MOB kinase activator 3C (MOB3C) in Homo sapiens

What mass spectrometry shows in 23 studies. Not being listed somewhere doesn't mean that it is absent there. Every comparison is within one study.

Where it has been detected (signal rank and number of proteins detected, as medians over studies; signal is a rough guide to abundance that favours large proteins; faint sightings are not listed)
platelets — #1300 of 3500 (3 studies, 800 to 1700)
blood — #1500 of 3400 (1 study)
blood platelets — #1200 of 1900 (3 studies, 870 to 1500)
iPSC-derived microglia — #3800 of 6700 (2 studies)
peripheral blood mononuclear cells — #3800 of 6500 (2 studies, 3600 to 4100)
HT-29 cells — #5500 of 9400 (2 studies, 4700 to 6300)
glioma stem cells — #4800 of 7000 (1 study)
iPSC-derived macrophages — #6100 of 9100 (1 study)

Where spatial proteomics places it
endoplasmic reticulum — MRC-5 cells

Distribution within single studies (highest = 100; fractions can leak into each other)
HCC1569 cells 100, HCC1187 cells 83, HCC1937 cells 69, BT-549 cells 68, down to MCF7 cells 31
TALL-104 cells 100, COG-LL-394h cells 91, 380 cells 71, MHH-CALL-4 cells 67, down to KARPAS-45 cells 19

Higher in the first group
human A375 melanoma cells | riboflavin-deficient vs 1 µM riboflavin medium, 144 h | 2.2x (n=5)
proliferative early-passage human IMR90 lung fibroblasts | serum starvation (0.01% FBS, 1 day) vs complete medium | 1.5x (n=3)
in vitro differentiated human SGBS adipocytes | 10 µM TBBPS vs DMSO (4 days) | 1.8x (n=4)
in vitro differentiated human SGBS adipocytes | 10 µM TBBPS vs DMSO (8 days) | 1.7x (n=4)

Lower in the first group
adrenal gland tissue from children | adrenocortical tumour vs normal adrenal tissue | 1.5x (n=32)
human NCI-H1944 lung adenocarcinoma cells | IFN-γ (24 h) vs no IFN-γ, both with PTP4A1 siRNA | 1.5x (n=3)

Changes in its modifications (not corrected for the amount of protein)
T25 phosphorylation (Q70IA8): human HaCaT cells | 10% serum (10 min) vs untreated | 4.9x higher (n=4)